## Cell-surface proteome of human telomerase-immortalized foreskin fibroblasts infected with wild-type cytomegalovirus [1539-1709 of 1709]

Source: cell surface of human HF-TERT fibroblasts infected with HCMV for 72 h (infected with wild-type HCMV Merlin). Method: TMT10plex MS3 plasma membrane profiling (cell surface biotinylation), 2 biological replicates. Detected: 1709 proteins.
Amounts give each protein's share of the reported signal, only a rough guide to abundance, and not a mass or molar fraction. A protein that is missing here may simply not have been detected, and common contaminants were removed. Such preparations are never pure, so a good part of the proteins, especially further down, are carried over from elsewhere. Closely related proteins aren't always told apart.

1539. VPS26B, Vacuolar protein sorting-associated protein 26B  37 ppm, annotated in: cytoplasm and membrane
1540. LAMA4, Laminin subunit alpha-4  37 ppm, annotated in: secreted and extracellular space
1541. RBBP7, Histone-binding protein RBBP7  37 ppm, annotated in: nucleus
1542. SLC25A22, Mitochondrial glutamate carrier 1  37 ppm, annotated in: mitochondrion
1543. THBS4, Thrombospondin-4  37 ppm, annotated in: endoplasmic reticulum and sarcoplasmic reticulum
1544. TOR1AIP2, Torsin-1A-interacting protein 2  36 ppm, annotated in: endoplasmic reticulum and nucleus
1545. AP2A2, AP-2 complex subunit alpha-2  36 ppm, annotated in: cell membrane and membrane
1546. ABCE1, ATP-binding cassette sub-family E member 1  36 ppm, annotated in: cytoplasm and mitochondrion
1547. DNAJC5, DnaJ homolog subfamily C member 5  36 ppm, annotated in: cytoplasm and cytosol
1548. FZD6, Frizzled-6  36 ppm, annotated in: membrane and cell membrane
1549. FUS, RNA-binding protein FUS  36 ppm, annotated in: nucleus
1550. GALK1, Galactokinase  36 ppm
1551. NUP133, Nuclear pore complex protein Nup133  36 ppm, annotated in: nucleus and nuclear pore complex
1552. NOC2L, Nucleolar complex protein 2 homolog  36 ppm, annotated in: nucleus and nucleoplasm
1553. CTHRC1, Collagen triple helix repeat-containing protein 1  36 ppm, annotated in: secreted and extracellular space
1554. ARPC1A, Actin-related protein 2/3 complex subunit 1A  36 ppm, annotated in: cytoplasm and cytoskeleton
1555. SUB1, Activated RNA polymerase II transcriptional coactivator p15  36 ppm, annotated in: nucleus
1556. RABGGTA, Geranylgeranyl transferase type-2 subunit alpha  35 ppm
1557. GEMIN5, Gem-associated protein 5  35 ppm, annotated in: nucleus and nucleoplasm
1558. BLMH, Bleomycin hydrolase  35 ppm, annotated in: cytoplasm and cytoplasmic granule
1559. KHDRBS1, KH domain-containing, RNA-binding, signal transduction-associated protein 1  35 ppm, annotated in: nucleus and cytoplasm
1560. POLR2A, DNA-directed RNA polymerase II subunit RPB1  35 ppm, annotated in: nucleus and cytoplasm
1561. SF3B3, Splicing factor 3B subunit 3  35 ppm, annotated in: nucleus
1562. GAA, Lysosomal alpha-glucosidase  35 ppm, annotated in: lysosome
1563. ARFGEF1, Brefeldin A-inhibited guanine nucleotide-exchange protein 1  35 ppm, annotated in: cytoplasm and perinuclear region
1564. NUP214, Nuclear pore complex protein Nup214  35 ppm, annotated in: nucleus and nuclear pore complex
1565. ADAR, Double-stranded RNA-specific adenosine deaminase  34 ppm, annotated in: cytoplasm and nucleus
1566. ROR1, Inactive tyrosine-protein kinase transmembrane receptor ROR1  34 ppm, annotated in: membrane and cell projection
1567. ATAD3B, ATPase family AAA domain-containing protein 3B  34 ppm, annotated in: mitochondrion
1568. TMEM62, Transmembrane protein 62  34 ppm, annotated in: membrane
1569. TRPV2, Transient receptor potential cation channel subfamily V member 2  34 ppm, annotated in: cell membrane and cytoplasm
1570. MCM5, DNA replication licensing factor MCM5  34 ppm, annotated in: nucleus and chromosome
1571. ZNF622, Cytoplasmic 60S subunit biogenesis factor ZNF622  33 ppm, annotated in: cytoplasm and nucleus
1572. PDGFRA, Platelet-derived growth factor receptor alpha  33 ppm, annotated in: cell membrane and cell projection
1573. IL13RA1, Interleukin-13 receptor subunit alpha-1  33 ppm, annotated in: membrane
1574. CLEC11A, C-type lectin domain family 11 member A  33 ppm, annotated in: cytoplasm and secreted
1575. RHOG, Rho-related GTP-binding protein RhoG  33 ppm, annotated in: cell membrane
1576. PI4K2A, Phosphatidylinositol 4-kinase type 2-alpha  33 ppm, annotated in: Golgi and membrane raft
1577. YBX3, Y-box-binding protein 3  33 ppm, annotated in: cytoplasm and nucleus
1578. NAALADL2, Inactive N-acetylated-alpha-linked acidic dipeptidase-like protein 2  33 ppm, annotated in: membrane
1579. GPS1, COP9 signalosome complex subunit 1  33 ppm, annotated in: cytoplasm and nucleus
1580. DGKH, Diacylglycerol kinase eta  33 ppm, annotated in: cytoplasm and cell membrane
1581. NANS, N-acetylneuraminate-9-phosphate synthase  33 ppm
1582. ATP2C1, Calcium-transporting ATPase type 2C member 1  33 ppm, annotated in: Golgi
1583. GBF1, Golgi-specific brefeldin A-resistance guanine nucleotide exchange factor 1  33 ppm, annotated in: Golgi and endoplasmic reticulum
1584. RPAP1, RNA polymerase II-associated protein 1  33 ppm, annotated in: nucleus
1585. CUL1, Cullin-1  33 ppm
1586. ODR4, Protein odr-4 homolog  33 ppm, annotated in: membrane
1587. US24, Tegument protein US24 from Human cytomegalovirus  33 ppm, annotated in: virion tegument
1588. SEMA3A, Semaphorin-3A  32 ppm, annotated in: secreted
1589. SPCS3, Signal peptidase complex subunit 3  32 ppm, annotated in: endoplasmic reticulum
1590. ARPC1B, Actin-related protein 2/3 complex subunit 1B  32 ppm, annotated in: cytoplasm and cytoskeleton
1591. PPP1R12A, Protein phosphatase 1 regulatory subunit 12A  32 ppm, annotated in: cytoplasm and cytoskeleton
1592. TRIM25, E3 ubiquitin/ISG15 ligase TRIM25  32 ppm, annotated in: cytoplasm and stress granule
1593. USP10, Ubiquitin carboxyl-terminal hydrolase 10  32 ppm, annotated in: cytoplasm and nucleus
1594. TMX1, Thioredoxin-related transmembrane protein 1  32 ppm, annotated in: endoplasmic reticulum and mitochondrion
1595. FXR2, RNA-binding protein FXR2  32 ppm, annotated in: cytoplasm and cytoplasmic ribonucleoprotein granule
1596. GNB2, Guanine nucleotide-binding protein G(I)/G(S)/G(T) subunit beta-2  32 ppm, annotated in: cytoplasm and perinuclear region
1597. CLMP, CXADR-like membrane protein  31 ppm, annotated in: cell junction and tight junction
1598. ECHS1, Enoyl-CoA hydratase, mitochondrial  31 ppm, annotated in: mitochondrion
1599. WLS, Protein wntless homolog  31 ppm, annotated in: Golgi and cytoplasmic vesicle membrane
1600. ITCH, E3 ubiquitin-protein ligase Itchy homolog  31 ppm, annotated in: cell membrane and cytoplasm
1601. ASNS, Asparagine synthetase [glutamine-hydrolyzing]  31 ppm
1602. VDAC1, Non-selective voltage-gated ion channel VDAC1  31 ppm, annotated in: mitochondrion and cell membrane
1603. GOLPH3, Golgi phosphoprotein 3  31 ppm, annotated in: Golgi and mitochondrion
1604. MAN2A2, Alpha-mannosidase 2x  31 ppm, annotated in: Golgi
1605. TM9SF1, Transmembrane 9 superfamily member 1  31 ppm, annotated in: lysosome and cytoplasmic vesicle
1606. MON2, Protein MON2 homolog  31 ppm, annotated in: early endosome membrane
1607. ACAD9, Complex I assembly factor ACAD9, mitochondrial  31 ppm, annotated in: mitochondrion
1608. HAL, Histidine ammonia-lyase  30 ppm
1609. NUDC, Nuclear migration protein nudC  30 ppm, annotated in: cytoplasm and cytoskeleton
1610. ERGIC1, Endoplasmic reticulum-Golgi intermediate compartment protein 1  30 ppm, annotated in: endoplasmic reticulum and Golgi
1611. SNX9, Sorting nexin-9  30 ppm, annotated in: cytoplasmic vesicle membrane and cell membrane
1612. LANCL2, LanC-like protein 2  30 ppm, annotated in: nucleus and cytoplasm
1613. HNRNPA3, Heterogeneous nuclear ribonucleoprotein A3  30 ppm, annotated in: nucleus
1614. IL4R, Interleukin-4 receptor subunit alpha  30 ppm, annotated in: cell membrane and secreted
1615. SLC22A5, Organic cation/carnitine transporter 2  30 ppm, annotated in: cell membrane and apical cell membrane
1616. HEXB, Beta-hexosaminidase subunit beta  30 ppm, annotated in: lysosome and cytoplasmic vesicle
1617. UGDH, UDP-glucose 6-dehydrogenase  30 ppm
1618. UBE4B, Ubiquitin conjugation factor E4 B  30 ppm, annotated in: cytoplasm and nucleus
1619. SCARA3, Scavenger receptor class A member 3  29 ppm, annotated in: endoplasmic reticulum and Golgi
1620. SRPK1, SRSF protein kinase 1  29 ppm, annotated in: cytoplasm and nucleus
1621. CELF1, CUGBP Elav-like family member 1  29 ppm, annotated in: nucleus and cytoplasm
1622. SFSWAP, Splicing factor, suppressor of white-apricot homolog  29 ppm, annotated in: nucleus
1623. STOM, Stomatin  29 ppm, annotated in: cell membrane and cytoplasm
1624. PANX1, Pannexin-1  29 ppm, annotated in: cell membrane and endoplasmic reticulum
1625. YIPF3, Protein YIPF3  29 ppm, annotated in: cell membrane and cytoplasm
1626. CDC37, Hsp90 co-chaperone Cdc37  29 ppm, annotated in: cytoplasm
1627. ARF4, ADP-ribosylation factor 4  29 ppm, annotated in: Golgi and membrane
1628. PIK3C2A, Phosphatidylinositol 4-phosphate 3-kinase C2 domain-containing subunit alpha  28 ppm, annotated in: cell membrane and cytoplasmic vesicle
1629. NTN4, Netrin-4  28 ppm, annotated in: secreted and extracellular space
1630. CALM1, Calmodulin  28 ppm
1631. RPTOR, Regulatory-associated protein of mTOR  28 ppm, annotated in: lysosome and cytoplasm
1632. SNX2, Sorting nexin-2  28 ppm, annotated in: early endosome membrane and cell projection
1633. SLC6A8, Sodium- and chloride-dependent creatine transporter 1  28 ppm, annotated in: cell membrane and apical cell membrane
1634. OCLN, Occludin  28 ppm, annotated in: cell membrane and cell junction
1635. S1PR1, Sphingosine 1-phosphate receptor 1  28 ppm, annotated in: cell membrane and endosome
1636. SERPINB5, Serpin B5  28 ppm, annotated in: secreted and extracellular space
1637. LTA4H, Leukotriene A-4 hydrolase  28 ppm, annotated in: cytoplasm
1638. BRD3, Bromodomain-containing protein 3  27 ppm, annotated in: nucleus and chromosome
1639. DHX8, ATP-dependent RNA helicase DHX8  27 ppm, annotated in: nucleus
1640. MICB, MHC class I polypeptide-related sequence B  27 ppm, annotated in: cell membrane
1641. HCCS, Holocytochrome c-type synthase  27 ppm, annotated in: mitochondrion and membrane
1642. SHMT2, Serine hydroxymethyltransferase, mitochondrial  27 ppm, annotated in: mitochondrion and cytoplasm
1643. SEMA3C, Semaphorin-3C  27 ppm, annotated in: secreted
1644. CAPZA2, F-actin-capping protein subunit alpha-2  27 ppm
1645. FKBP11, Peptidyl-prolyl cis-trans isomerase FKBP11  27 ppm, annotated in: membrane
1646. HSPE1, 10 kDa heat shock protein, mitochondrial  26 ppm, annotated in: mitochondrion
1647. LPCAT1, Lysophosphatidylcholine acyltransferase 1  26 ppm, annotated in: endoplasmic reticulum and Golgi
1648. NPLOC4, Nuclear protein localization protein 4 homolog  26 ppm, annotated in: cytoplasm and cytosol
1649. DEK, Protein DEK  26 ppm, annotated in: nucleus
1650. VAC14, Protein VAC14 homolog  26 ppm, annotated in: endosome membrane and microsome membrane
1651. TCIRG1, V-type proton ATPase 116 kDa subunit a 3  26 ppm, annotated in: membrane
1652. MAP1S, Microtubule-associated protein 1S  26 ppm, annotated in: nucleus and cytoplasm
1653. CD36, Platelet glycoprotein 4  26 ppm, annotated in: cell membrane and membrane raft
1654. CNOT1, CCR4-NOT transcription complex subunit 1  26 ppm, annotated in: cytoplasm and p-body
1655. ARCN1, Coatomer subunit delta  25 ppm, annotated in: cytoplasm and Golgi
1656. SEMA3F, Semaphorin-3F  25 ppm, annotated in: secreted
1657. TTC27, Tetratricopeptide repeat protein 27  25 ppm
1658. PPP1R12B, Protein phosphatase 1 regulatory subunit 12B  25 ppm, annotated in: cytoplasm and cytoskeleton
1659. NCEH1, Neutral cholesterol ester hydrolase 1  25 ppm, annotated in: cell membrane and microsome
1660. LCLAT1, Lysocardiolipin acyltransferase 1  25 ppm, annotated in: endoplasmic reticulum
1661. SDHB, Succinate dehydrogenase [ubiquinone] iron-sulfur subunit, mitochondrial  25 ppm, annotated in: mitochondrion
1662. POF1B, Protein POF1B  25 ppm, annotated in: cell junction and tight junction
1663. UL88, Protein UL88 from Human cytomegalovirus  24 ppm, annotated in: virion and virion tegument
1664. LRRC47, Leucine-rich repeat-containing protein 47  24 ppm
1665. PRRT3, Proline-rich transmembrane protein 3  24 ppm, annotated in: membrane
1666. GNL3, Guanine nucleotide-binding protein-like 3  24 ppm, annotated in: nucleus and nucleolus
1667. CTSB, Cathepsin B  24 ppm, annotated in: lysosome and melanosome
1668. OXSR1, Serine/threonine-protein kinase OSR1  24 ppm, annotated in: cytoplasm
1669. GPR180, Integral membrane protein GPR180  24 ppm, annotated in: membrane
1670. US20, Membrane protein US20 from Human cytomegalovirus  24 ppm, annotated in: host membrane
1671. LBR, Delta(14)-sterol reductase LBR  23 ppm, annotated in: nucleus and endoplasmic reticulum
1672. CYB5R3, NADH-cytochrome b5 reductase 3  23 ppm, annotated in: endoplasmic reticulum and mitochondrion
1673. CNIH4, Protein cornichon homolog 4  23 ppm, annotated in: membrane and endoplasmic reticulum
1674. SLC25A1, Tricarboxylate transport protein, mitochondrial  23 ppm, annotated in: mitochondrion
1675. ZCCHC17, Zinc finger CCHC domain-containing protein 17  23 ppm, annotated in: nucleus and nucleolus
1676. DYNC1LI1, Cytoplasmic dynein 1 light intermediate chain 1  23 ppm, annotated in: cytoplasm and chromosome
1677. IFIT5, Interferon-induced protein with tetratricopeptide repeats 5  23 ppm, annotated in: cell projection and ruffle membrane
1678. SRC, Proto-oncogene tyrosine-protein kinase Src  23 ppm, annotated in: cell membrane and mitochondrion
1679. PHB2, Prohibitin-2  23 ppm, annotated in: mitochondrion and cytoplasm
1680. PSMG1, Proteasome assembly chaperone 1  23 ppm, annotated in: cytoplasm and endoplasmic reticulum
1681. ARL8B, ADP-ribosylation factor-like protein 8B  22 ppm, annotated in: late endosome membrane and lysosome
1682. UBE2L3, Ubiquitin-conjugating enzyme E2 L3  22 ppm, annotated in: nucleus and cytoplasm
1683. PIGT, GPI-anchor transamidase component PIGT  22 ppm, annotated in: endoplasmic reticulum
1684. ALDH1B1, Aldehyde dehydrogenase X, mitochondrial  22 ppm, annotated in: mitochondrion
1685. MAN1A2, Mannosyl-oligosaccharide 1,2-alpha-mannosidase IB  22 ppm, annotated in: Golgi
1686. CRIM1, Cysteine-rich motor neuron 1 protein  22 ppm, annotated in: secreted and cell membrane
1687. MTREX, Exosome RNA helicase MTR4  22 ppm, annotated in: nucleus and nucleoplasm
1688. ETHE1, Persulfide dioxygenase ETHE1, mitochondrial  22 ppm, annotated in: cytoplasm and nucleus
1689. CCNL1, Cyclin-L1  22 ppm, annotated in: nucleus and nucleoplasm
1690. NDUFS1, NADH-ubiquinone oxidoreductase 75 kDa subunit, mitochondrial  22 ppm, annotated in: mitochondrion
1691. ADSS2, Adenylosuccinate synthetase isozyme 2  22 ppm, annotated in: cytoplasm and mitochondrion
1692. ALDH9A1, 4-trimethylaminobutyraldehyde dehydrogenase  22 ppm, annotated in: cytoplasm and cytosol
1693. ATXN10, Ataxin-10  21 ppm, annotated in: cytoplasm and perinuclear region
1694. HAT1, Histone acetyltransferase type B catalytic subunit  21 ppm, annotated in: nucleus and mitochondrion
1695. PSMD11, 26S proteasome non-ATPase regulatory subunit 11  21 ppm, annotated in: nucleus and cytoplasm
1696. CAAP1, Caspase activity and apoptosis inhibitor 1  20 ppm
1697. ITM2C, Integral membrane protein 2C  20 ppm, annotated in: lysosome and cell membrane
1698. PPP2CB, Serine/threonine-protein phosphatase 2A catalytic subunit beta isoform  20 ppm, annotated in: cytoplasm and nucleus
1699. U2AF1L5, Splicing factor U2AF 35 kDa subunit-like protein  19 ppm
1700. AQR, RNA helicase aquarius  19 ppm, annotated in: nucleus and nucleoplasm
1701. PPID, Peptidyl-prolyl cis-trans isomerase D  19 ppm, annotated in: cytoplasm and nucleus
1702. DIP2B, Disco-interacting protein 2 homolog B  19 ppm, annotated in: cell projection and dendrite
1703. ANP32B, Acidic leucine-rich nuclear phosphoprotein 32 family member B  18 ppm, annotated in: nucleus and cytoplasm
1704. ME1, NADP-dependent malic enzyme  18 ppm, annotated in: cytoplasm
1705. OTUB1, Ubiquitin thioesterase OTUB1  18 ppm, annotated in: cytoplasm
1706. EHD1, EH domain-containing protein 1  18 ppm, annotated in: recycling endosome membrane and early endosome membrane
1707. SPOCK1, Testican-1  18 ppm, annotated in: secreted and extracellular space
1708. RANBP1, Ran-specific GTPase-activating protein  17 ppm
1709. EIF6, Eukaryotic translation initiation factor 6  17 ppm, annotated in: cytoplasm and nucleus